Homo sapiens PRDM13, PR domain zinc finger protein 13

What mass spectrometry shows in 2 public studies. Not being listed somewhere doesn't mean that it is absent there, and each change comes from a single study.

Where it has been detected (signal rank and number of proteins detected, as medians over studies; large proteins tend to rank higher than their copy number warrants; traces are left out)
endothelial colony forming cells  rank 5200 of 8300 (1 study)

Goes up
hypospermatogenesis vs obstructive azoospermia with normal spermatogenesis, in formalin-fixed paraffin-embedded testis biopsies from men with azoospermia: 7.1-fold (n=9)
Sertoli cell only syndrome vs obstructive azoospermia with normal spermatogenesis, in formalin-fixed paraffin-embedded testis biopsies from men with azoospermia: 16-fold (n=9)